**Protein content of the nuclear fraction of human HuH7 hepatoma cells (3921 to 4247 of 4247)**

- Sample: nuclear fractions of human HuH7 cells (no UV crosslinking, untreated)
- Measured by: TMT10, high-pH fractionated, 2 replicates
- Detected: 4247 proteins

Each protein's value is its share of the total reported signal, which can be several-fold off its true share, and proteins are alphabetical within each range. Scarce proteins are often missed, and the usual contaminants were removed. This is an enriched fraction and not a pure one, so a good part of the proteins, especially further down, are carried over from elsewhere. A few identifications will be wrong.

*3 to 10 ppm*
- Hsc70-interacting protein (A0A087X1H6)
- ABCF3
- ABL2 — annotated in: cytoplasm and cytoskeleton
- ACADSB — annotated in: mitochondrion
- ACOT8
- AGGF1 — annotated in: cytoplasm and secreted
- AGPAT5 — annotated in: endoplasmic reticulum and nucleus
- ALDH1A1 — annotated in: cytoplasm and cytosol
- ANKFY1 — annotated in: cytoplasm and endosome membrane
- ANKRD50 — annotated in: endosome
- ANXA7
- APEX2 — annotated in: nucleus and cytoplasm
- APMAP — annotated in: membrane
- APPL2 — annotated in: early endosome membrane and nucleus
- ARHGAP19 — annotated in: nucleus
- ARHGEF1
- ARMC8
- ARMCX3 — annotated in: mitochondrion and cytoplasm
- ATP5L
- B4GALNT1
- BAG4 — annotated in: cytoplasm
- BCS1L
- BEND7
- BICC1 — annotated in: cytoplasm
- BLZF1 — annotated in: Golgi and nucleus
- BRIP1
- C15ORF39
- C18ORF8
- C3 — annotated in: secreted and cell surface
- CAMSAP1 — annotated in: cytoplasm and cytoskeleton
- CCDC120 — annotated in: cytoplasm and cytoskeleton
- CCNY — annotated in: cell membrane and nucleus
- CEP41 — annotated in: cytoplasm and cytoskeleton
- CHMP4B — annotated in: cytoplasm and cytosol
- CHMP6
- CHPF2
- CLINT1 — annotated in: cytoplasm and perinuclear region
- CLPTM1L
- COL12A1
- CRKL
- CYBA — annotated in: cell membrane
- DBF4 — annotated in: nucleus
- DCAF4
- DCLRE1B — annotated in: chromosome and telomere
- DDRGK1
- DDX43
- DDX59 — annotated in: cytoplasm and nucleus
- DEPDC1B
- DGAT1 — annotated in: endoplasmic reticulum
- DGKZ
- DICER1 — annotated in: cytoplasm and perinuclear region
- DNAJB14 — annotated in: endoplasmic reticulum and nucleus
- DNAJC25 — annotated in: membrane
- DVL3 — annotated in: cytoplasm
- DYRK1A — annotated in: nucleus
- EEA1 — annotated in: cytoplasm and early endosome membrane
- EI24 — annotated in: nucleus and cytoplasm
- EIF1
- EIF2B3 — annotated in: cytoplasm and cytosol
- EIF5 — annotated in: cytoplasm
- ELMO1 — annotated in: cytoplasm and cell membrane
- ELMOD2
- EMC4
- ERLEC1 — annotated in: endoplasmic reticulum
- ESRRA — annotated in: nucleus and cytoplasm
- FAM111A — annotated in: nucleus and chromosome
- FAM192A
- FAM193A
- FANCG — annotated in: nucleus and cytoplasm
- FGFR4 — annotated in: cell membrane and endosome
- FIGNL1 — annotated in: nucleus and cytoplasm
- FILIP1
- FKBP8
- FNBP1
- FNBP1L
- FOXA1 — annotated in: nucleus
- FOXM1
- FRMD6
- FRS2 — annotated in: endomembrane system
- GCLM
- GEMIN6 — annotated in: nucleus and nucleoplasm
- GLTPD2
- GLUL — annotated in: cytoplasm and cytosol
- GNAQ — annotated in: cell membrane and Golgi
- GPANK1
- GPR107
- GRB10 — annotated in: cytoplasm
- GRIPAP1
- GUSB — annotated in: lysosome
- GXYLT1 — annotated in: membrane
- Uncharacterized protein (H7C1W4)
- HAX1
- HECTD3 — annotated in: cytoplasm and perinuclear region
- HMCES
- HMOX2
- IBA57 — annotated in: mitochondrion
- IFT74 — annotated in: cell projection and cilium
- IGSF3 — annotated in: membrane
- INF2 — annotated in: cytoplasm and perinuclear region
- IPO11
- IPO8 — annotated in: cytoplasm and nucleus
- IPO9 — annotated in: cytoplasm and nucleus
- IRF2BP1 — annotated in: nucleus
- IRF2BP2 — annotated in: cytoplasm and nucleus
- ITGA5 — annotated in: cell membrane and cell junction
- KATNB1 — annotated in: cytoplasm and cytoskeleton
- KDM4C — annotated in: nucleus
- KDM7A — annotated in: nucleus
- KIAA0753 — annotated in: cytoplasm and cytoskeleton
- KIAA0930
- KLB — annotated in: cell membrane
- KNSTRN
- KNTC1 — annotated in: cytoplasm and nucleus
- KRIT1 — annotated in: cytoplasm and cytoskeleton
- LAMTOR1
- LARP4B — annotated in: cytoplasm and cytosol
- LARS2
- LDLR
- LRRC8D — annotated in: cell membrane and endoplasmic reticulum
- LSS — annotated in: endoplasmic reticulum
- MAN1A1 — annotated in: Golgi
- MAP3K1
- MAP4K5 — annotated in: cytoplasm
- MAP7D2 — annotated in: cytoplasm and cytoskeleton
- MARCH7
- MARCKSL1 — annotated in: cytoplasm and cytoskeleton
- MATN3 — annotated in: secreted
- MBD6 — annotated in: nucleus and chromosome
- MDK
- MEIS2
- MESD — annotated in: endoplasmic reticulum
- METTL15 — annotated in: mitochondrion
- METTL16 — annotated in: nucleus and cytoplasm
- MFN2 — annotated in: mitochondrion
- MICALL1 — annotated in: recycling endosome membrane and late endosome membrane
- MID1 — annotated in: cytoplasm and cytoskeleton
- MKLN1
- MLH3 — annotated in: nucleus
- MOB4
- MRPL13
- MRPL16 — annotated in: mitochondrion
- MRPL18 — annotated in: mitochondrion
- MRPL4
- MRPL45
- MRPS2 — annotated in: mitochondrion
- MRPS24 — annotated in: mitochondrion
- MSL2 — annotated in: nucleus and chromosome
- MSL3 — annotated in: nucleus
- MYD88
- MYO1A
- NAB1 — annotated in: nucleus
- NCDN — annotated in: cytoplasm and cytosol
- NCOA2 — annotated in: nucleus
- NDE1 — annotated in: cytoplasm and cytoskeleton
- NDUFC2 — annotated in: mitochondrion
- NFKBIL1
- NFX1 — annotated in: nucleus
- NFXL1 — annotated in: membrane
- NIPA2 — annotated in: cell membrane and early endosome
- NKIRAS2 — annotated in: cytoplasm
- NNT — annotated in: mitochondrion
- NR3C1 — annotated in: cytoplasm and nucleus
- NR6A1 — annotated in: nucleus
- NSFL1C — annotated in: nucleus and Golgi
- ONECUT2 — annotated in: nucleus
- OTUD6B
- PAPSS1
- PCBD1 — annotated in: cytoplasm and nucleus
- PCYT2
- PDE3A — annotated in: membrane and cytoplasm
- PEX16 — annotated in: peroxisome
- PFN1
- PGAM1
- PI4K2B
- PIAS2 — annotated in: nucleus and pml body
- PIAS3
- PIK3R4 — annotated in: late endosome and cytoplasmic vesicle
- PITPNB
- PKMYT1
- PLEKHG1
- PLLP
- POLG — annotated in: mitochondrion
- POLR2I — annotated in: nucleus and nucleolus
- PON2
- PPFIA2
- PPM1D — annotated in: nucleus and cytoplasm
- PRDX4
- PRR14 — annotated in: chromosome and nucleus
- PSMB7 — annotated in: cytoplasm and nucleus
- PSMD4
- PTCD2
- PTGES2
- PTK2
- PTP4A1 — annotated in: cell membrane and early endosome
- PURB — annotated in: nucleus
- PUS1
- PUS7L
- PWWP2B
- QRICH1 — annotated in: nucleus and cytoplasm
- RAD23A
- RALYL
- RARA
- RBBP8
- RBL1 — annotated in: nucleus
- RBM23 — annotated in: nucleus
- RC3H1 — annotated in: cytoplasm and p-body
- RCN2
- REEP3 — annotated in: endoplasmic reticulum
- RETSAT — annotated in: endoplasmic reticulum
- RHOG — annotated in: cell membrane
- RNF8 — annotated in: nucleus and cytoplasm
- RRAS — annotated in: cell membrane
- RTEL1
- SATB2
- SBNO2
- SDF4 — annotated in: Golgi and cytoplasm
- SEMA4G — annotated in: cell membrane
- SHC1 — annotated in: cytoplasm and cell junction
- SKIC2 — annotated in: nucleus and cytoplasm
- SLC30A5 — annotated in: Golgi and cytoplasmic vesicle
- SLC34A2 — annotated in: apical cell membrane
- SLC38A2 — annotated in: cell membrane
- SNF8 — annotated in: cytoplasm and endosome membrane
- SNX2 — annotated in: early endosome membrane and cell projection
- SP140L
- SP4 — annotated in: nucleus
- SPTLC1 — annotated in: endoplasmic reticulum
- SQLE
- SRGAP2 — annotated in: cell membrane and cell projection
- STIM1
- SUGT1 — annotated in: cytoplasm and nucleus
- SURF4 — annotated in: endoplasmic reticulum and Golgi
- TAF1D
- TAF8
- TBRG4 — annotated in: mitochondrion
- TCEB1
- TCF12 — annotated in: nucleus
- TCIRG1 — annotated in: membrane
- TDRD3 — annotated in: cytoplasm and nucleus
- TGFBR2 — annotated in: cell membrane and membrane raft
- TGS1 — annotated in: cytoplasm and nucleus
- THAP4 — annotated in: cytoplasm and nucleus
- THUMPD1
- TIGD1 — annotated in: nucleus
- TIMM50 — annotated in: mitochondrion and nucleus
- TK1 — annotated in: cytoplasm
- TMEM161A
- TMX1 — annotated in: endoplasmic reticulum and mitochondrion
- TOP3B
- TRAIP — annotated in: nucleus and nucleoplasm
- TRAPPC9 — annotated in: Golgi and endoplasmic reticulum
- TRIM5
- TRIO
- TSR3 — annotated in: cytoplasm
- TUBGCP4 — annotated in: cytoplasm and cytoskeleton
- TUT4 — annotated in: nucleus and cytoplasm
- TUT7 — annotated in: cytoplasm
- UBASH3B — annotated in: cytoplasm and nucleus
- UBR4 — annotated in: cytoplasm and cytoskeleton
- UQCC1 — annotated in: mitochondrion and cytoplasmic vesicle
- USP11
- VAC14 — annotated in: endosome membrane and microsome membrane
- VAMP3 — annotated in: early endosome membrane and recycling endosome membrane
- WDR37 — annotated in: cytoplasm and nucleus
- WDR59 — annotated in: lysosome
- YY1AP1 — annotated in: cytoplasm and nucleus
- ZBED1 — annotated in: nucleus and pml body
- ZBTB20 — annotated in: nucleus
- ZBTB45 — annotated in: nucleus
- ZBTB46 — annotated in: nucleus
- ZC3HAV1L
- ZCCHC3 — annotated in: cytoplasm
- ZNF16 — annotated in: nucleus
- ZNF282 — annotated in: nucleus
- ZNF511 — annotated in: nucleus
- ZW10 — annotated in: cytoplasm and endoplasmic reticulum

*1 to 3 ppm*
- PCNA-associated factor (A0A0U1RQM0)
- ABI2
- ADISSP — annotated in: secreted
- ANO10 — annotated in: cell membrane
- BCL7C
- C11orf52
- CFL2 — annotated in: nucleus and cytoplasm
- CKB — annotated in: cytoplasm and cytosol
- CPEB4
- CTPS1 — annotated in: cytoplasm and cytosol
- DAB1 — annotated in: cytoplasm
- FURIN — annotated in: Golgi and cell membrane
- GLIS3 — annotated in: nucleus
- GOPC — annotated in: cytoplasm and Golgi
- GPBP1
- HMGXB3
- HNRNPA1L2 — annotated in: nucleus and cytoplasm
- ITPKA — annotated in: cytoplasm and cytoskeleton
- LRRC8A — annotated in: cell membrane and lysosome
- MAGED2
- MAL2 — annotated in: cell membrane and apical cell membrane
- MED15
- MEX3A — annotated in: cytoplasm and nucleus
- MICB — annotated in: cell membrane
- MRRF — annotated in: mitochondrion
- N4BP2 — annotated in: cytoplasm
- NEDD4L — annotated in: cytoplasm and Golgi
- NHEJ1
- OGA — annotated in: nucleus and cytoplasm
- PAH
- PPP1R12B — annotated in: cytoplasm and cytoskeleton
- PPP1R13B — annotated in: cytoplasm and nucleus
- PRPSAP1
- PTPRM
- PUS7 — annotated in: nucleus
- RABGEF1
- RAD52 — annotated in: nucleus
- RBM42
- TWF2 — annotated in: cytoplasm and cytoskeleton
- VAV2
- VIMP
- YAF2 — annotated in: nucleus
- ZNF365 — annotated in: cytoplasm and cytoskeleton
- ZNF775 — annotated in: nucleus

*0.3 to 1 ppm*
- CCDC93
- CSTB — annotated in: cytoplasm and nucleus
- INVS — annotated in: cytoplasm and cytoskeleton
- POM121C — annotated in: nucleus and nuclear pore complex
- STK32C

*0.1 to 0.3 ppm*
- OSBPL11
- TEAD1